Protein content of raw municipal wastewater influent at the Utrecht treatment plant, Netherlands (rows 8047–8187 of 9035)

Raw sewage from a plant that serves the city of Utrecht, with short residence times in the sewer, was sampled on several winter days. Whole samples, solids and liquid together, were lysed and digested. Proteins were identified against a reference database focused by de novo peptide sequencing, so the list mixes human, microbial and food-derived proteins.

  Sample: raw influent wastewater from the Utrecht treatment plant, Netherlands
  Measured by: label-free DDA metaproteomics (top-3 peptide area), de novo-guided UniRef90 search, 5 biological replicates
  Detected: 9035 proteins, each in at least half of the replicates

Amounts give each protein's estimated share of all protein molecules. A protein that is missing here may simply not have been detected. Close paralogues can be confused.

Gene or accession	Protein name	Matched species	Amount (ppm)	Seen in
QR680_011331	Tr-type G domain-containing protein	Steinernema hermaphroditum	2.3	4/5
UniRef90_UPI00203CEBC4	flagellin Hag		2.3	5/5
bipA	Large ribosomal subunit assembly factor BipA	Cyclobacterium marinum	2.3	4/5
typA	Large ribosomal subunit assembly factor BipA	Echinicola strongylocentroti	2.3	4/5
DW192_06900	SusF/SusE family outer membrane protein	Segatella copri	2.3	5/5
R5FA79	Glutamate dehydrogenase		2.3	4/5
tuf	Elongation factor Tu	Paraperlucidibaca baekdonensis	2.3	5/5
A0A1I5XMR2	Phosphoenolpyruvate carboxykinase (ATP)		2.3	5/5
A0A258P4K0	Branched chain amino acid ABC transporter substrate-binding protein		2.3	4/5
UniRef90_UPI0004099F57	flagellin		2.3	5/5
atpD	ATP synthase subunit beta	Thauera chlorobenzoica	2.3	4/5
UniRef90_UPI001F181FAA	ABC transporter substrate-binding protein		2.3	5/5
A0A3S0AYU3	Chaperonin GroEL		2.2	5/5
pckA	Phosphoenolpyruvate carboxykinase (ATP)	Planobacterium oryzisoli	2.2	4/5
R5JYJ7	3-hydroxybutyryl-CoA dehydratase		2.2	4/5
groES	Co-chaperonin GroES	Tolumonas auensis	2.2	4/5
UniRef100_UPI002930A87E	co-chaperone GroES		2.2	4/5
gap	Glyceraldehyde-3-phosphate dehydrogenase	Moheibacter lacus	2.2	5/5
rplK	50S ribosomal protein L11	Aliarcobacter cryaerophilus	2.2	5/5
rplK	Large ribosomal subunit protein uL11	Arcobacter cryaerophilus	2.2	5/5
UniRef100_UPI00046940AA	DNA-directed RNA polymerase subunit alpha		2.2	5/5
A0A1G5ECX4	Chaperonin GroEL		2.2	3/5
A0A349NFS8	Fucose isomerase		2.2	5/5
UniRef90_UPI001C3FA97B	myosin-7-like		2.2	5/5
R5K7L3	Large ribosomal subunit protein bL12		2.2	4/5
UniRef100_UPI0015DCBEB2	maltoporin		2.2	4/5
UniRef100_UPI001BCC89E5	maltoporin		2.2	4/5
UniRef90_UPI0026DB29C5	trimeric porin PorB		2.2	5/5
por	Porin	Neisseria mucosa	2.2	5/5
CKR_0975	BMC domain-containing protein	Clostridium kluyveri	2.2	5/5
rplI	Large ribosomal subunit protein bL9	Psychrobacter cryohalolentis	2.2	3/5
leuA	2-isopropylmalate synthase	Segatella copri	2.2	5/5
UniRef90_UPI00040F283C	branched-chain amino acid ABC transporter substrate-binding protein		2.2	4/5
A0A927Z248	BMC domain-containing protein		2.2	5/5
A0A7X8ZPD1	Elongation factor Tu		2.2	4/5
H0PTH1	Citrate synthase		2.2	4/5
A0A417R2T5	Carbon monoxide dehydrogenase		2.2	4/5
UniRef90_UPI000B7DA430	phosphoenolpyruvate synthase		2.2	5/5
A0A151QD11	Elongation factor G		2.2	4/5
UniRef100_UPI00237955F8	adenylosuccinate synthetase		2.2	5/5
UniRef100_UPI00223F377F	adenylosuccinate synthetase		2.2	5/5
UniRef100_UPI00259E1CA0	adenylosuccinate synthetase		2.2	5/5
UniRef90_UPI001BCF2705	FAD-dependent oxidoreductase		2.2	3/5
UniRef90_UPI00261A529D	pyruvate dehydrogenase (acetyl-transferring) homodimeric type		2.2	3/5
UniRef90_UPI00273BFB5B	MetQ/NlpA family ABC transporter substrate-binding protein		2.2	5/5
A0A412DVQ3	Dockerin domain-containing protein		2.2	5/5
A0A3D0WXU9	Chaperone protein ClpB		2.2	3/5
A0A1H9FNR0	Phosphoenolpyruvate carboxykinase (ATP)		2.2	5/5
E4635_10770	RNA-binding protein	Flavobacterium humi	2.2	4/5
AVENP_0258	NADH dehydrogenase	Arcobacter venerupis	2.2	5/5
rplB	Large ribosomal subunit protein uL2	Carnobacterium iners	2.2	5/5
PBR_2478	NifU homolog involved in Fe-S cluster formation	Segatella baroniae	2.1	4/5
FN976_07585	Branched-chain amino acid ABC transporter substrate-binding protein	Caenimonas sedimenti	2.1	4/5
UniRef90_UPI0021BFC87F	porin		2.1	5/5
A0A1E4LFF4	Elongation factor Tu		2.1	4/5
R7IZY3	Purine nucleoside phosphorylase		2.1	3/5
CLOHYLEM_05055	ABC transporter solute-binding protein	[Clostridium] hylemonae	2.1	4/5
A0A3C1X2X0	Glyceraldehyde-3-phosphate dehydrogenase		2.1	5/5
A0A416EL98	Glutamate dehydrogenase		2.1	4/5
UniRef90_UPI001E4E5240	flagellin		2.1	3/5
A0A3D1H048	SusC/RagA family protein		2.1	5/5
rpoC	DNA-directed RNA polymerase subunit beta'	Acinetobacter baumannii	2.1	5/5
gapC	Glyceraldehyde-3-phosphate dehydrogenase	Streptococcus uberis	2.1	5/5
A0A1G8NKQ2	Flagellin		2.1	5/5
ccoN	Cytochrome c oxidase CcoNOPQ cbb3-type subunit I	Malaciobacter pacificus	2.1	5/5
A0A366MJR4	Cytochrome-c oxidase cbb3-type subunit I		2.1	5/5
UniRef100_UPI0004788A77	cytochrome-c oxidase cbb3-type subunit I		2.1	5/5
sdhA	Fumarate reductase flavoprotein subunit	Parabacteroides distasonis	2.1	5/5
atpA	ATP synthase subunit alpha	Eikenella corrodens	2.1	5/5
hcp	Hydroxylamine reductase	Acetobacteroides hydrogenigenes	2.1	5/5
LOC116226398	Serpin domain-containing protein	Phasianus colchicus	2.1	4/5
UniRef90_UPI000BC336AA	cell surface protein		2.1	3/5
A0A7X8QK06	Multifunctional fusion protein		2.1	5/5
UniRef90_UPI0023E7AF30	histone H2B type 2-K1 isoform X2		2.1	3/5
UniRef90_UPI00083A111D	TonB-dependent receptor		2.1	5/5
UniRef90_UPI0013ECEE5A	alpha-ketoacid dehydrogenase subunit beta		2.1	4/5
purA	Adenylosuccinate synthetase	Zoogloea oleivorans	2.1	4/5
rplA	Large ribosomal subunit protein uL1	Albidiferax ferrireducens	2.1	5/5
acsB	Acetyl-coenzyme A synthetase	Azoarcus sp.	2.1	4/5
UniRef90_UPI0018A33699	malate synthase G		2.1	5/5
rpsC	Small ribosomal subunit protein uS3	Lactovum miscens	2.1	5/5
UniRef90_UPI002091A751	phosphoglycerate kinase		2.1	3/5
A0A2M9PGE6	Pyruvate dehydrogenase E1 component		2.1	5/5
ERS852395_02051	Uncharacterized protein	Blautia obeum	2.1	5/5
UniRef90_UPI0007E2ED70	chaperonin GroEL		2.1	5/5
UniRef90_UPI002907745E	SpoVR family protein		2.1	4/5
A0A1H3J8P7	Elongation factor G		2.1	4/5
rpoB	DNA-directed RNA polymerase subunit beta	Atopomonas hussainii	2.1	4/5
gltA	Citrate synthase	Amnimonas aquatica	2.1	5/5
A0A925DG06	Elongation factor G		2.1	5/5
prs	Ribose-phosphate pyrophosphokinase	Marseilla massiliensis	2.1	5/5
rpsC	Small ribosomal subunit protein uS3	Agathobacter rectalis	2	5/5
UniRef100_UPI001F4063E9	SusD/RagB family nutrient-binding outer membrane lipoprotein		2	4/5
HMPREF1064_04171	SusD/RagB family nutrient-binding outer membrane lipoprotein	Phocaeicola dorei	2	4/5
CE91St7_06630	SusD/RagB family nutrient-binding outer membrane lipoprotein	Phocaeicola dorei	2	4/5
A0A134CB51	Hydroxylamine reductase		2	3/5
A0A950K406	Elongation factor Tu		2	4/5
K0HME0	Elongation factor G		2	4/5
A0A3C1GSY0	Uncharacterized protein		2	4/5
UniRef100_UPI0005B4CE60	triose-phosphate isomerase		2	3/5
UniRef100_UPI000501CB45	triose-phosphate isomerase		2	3/5
UniRef100_UPI0005BCBCE0	triose-phosphate isomerase		2	3/5
UniRef100_UPI001F4A9018	triose-phosphate isomerase		2	3/5
P256_00345	Alkyl hydroperoxide reductase C	Acinetobacter nectaris	2	5/5
UniRef90_UPI0023F48521	GTP-binding protein		2	4/5
rplA	Large ribosomal subunit protein uL1	Nitrogeniibacter mangrovi	2	4/5
rpoC	DNA-directed RNA polymerase subunit beta'	Zoogloea oleivorans	2	4/5
BHF72_1815	DUF47 domain-containing protein	Cloacibacterium normanense	2	5/5
A0A1W9V0L9	Pyruvate phosphate dikinase		2	4/5
gyrB	DNA gyrase subunit B	Acinetobacter bohemicus	2	5/5
R6M7D1	Elongation factor Tu		2	3/5
UniRef90_UPI0020C63D4B	flagellin		2	5/5
A0A963L374	F0F1 ATP synthase subunit alpha		2	5/5
eno	Enolase	Gracilibacillus halophilus	2	5/5
I6U48_10470	NADP-specific glutamate dehydrogenase	Clostridium thailandense	2	5/5
A0A1H0WVI5	Large ribosomal subunit protein bL12		2	5/5
oprF_3	Outer membrane porin F	Kaistella antarctica	2	4/5
UniRef90_UPI00234F8D04	hypothetical protein		2	5/5
AACT_0258	Putative NADH dehydrogenase	Arcobacter acticola	2	5/5
B4098_0672	PTS system mannose-specific IID component	Heyndrickxia coagulans	2	4/5
A0A1B9AH32	PTS mannose family transporter subunit IID		2	4/5
A0A353R619	Molecular chaperone DnaK		2	5/5
A0A7X5D0D4	Enolase		2	5/5
UniRef90_UPI002D80B66B	fucose isomerase		2	5/5
SAMN05444405_10164	Peroxiredoxin	Bacteroides luti	2	5/5
rplU	50S ribosomal protein L21	Escherichia coli	2	5/5
rplU	Large ribosomal subunit protein bL21	Enterobacter sp.	2	5/5
rplU	50S ribosomal protein L21	Salmonella enterica	2	5/5
A0A1Q9J2G5	Fucose isomerase		2	4/5
UniRef90_UPI0023A88FFF	ketol-acid reductoisomerase		2	3/5
UniRef90_UPI002091175C	DNA-directed RNA polymerase subunit beta'		2	5/5
SAMN06295945_1512	Isocitrate dehydrogenase	Polynucleobacter meluiroseus	2	5/5
UniRef90_UPI0008332054	molecular chaperone DnaK		2	4/5
acnB	Aconitate hydratase B	Massilia litorea	2	3/5
IGLL5	Immunoglobulin lambda-like polypeptide 5	Homo sapiens	2	4/5
A6J80_09350	Porin	Paracoccus yeei	2	4/5
UniRef90_UPI00286F2F0B	pyruvate:ferredoxin (flavodoxin) oxidoreductase		2	5/5
ppdK	Pyruvate phosphate dikinase	Caulifigura coniformis	2	3/5
UniRef90_UPI002594FD17	GTP-binding protein		2	4/5
Clocel_0719	Glyceraldehyde-3-phosphate dehydrogenase	Clostridium cellulovorans	2	4/5
A0A971LCW8	NIF system FeS cluster assembly NifU N-terminal domain-containing protein		2	4/5